== FA 18:1;O2 ==

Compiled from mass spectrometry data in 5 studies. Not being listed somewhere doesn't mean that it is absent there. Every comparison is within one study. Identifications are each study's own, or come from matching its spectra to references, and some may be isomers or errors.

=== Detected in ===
whole body (Haemonchus contortus) [1 study]
brain (Mesocricetus auratus) [1 study]
liver (Mus musculus) [1 study]
blood serum (Rattus norvegicus) [1 study]
blood plasma (Rattus norvegicus) [1 study]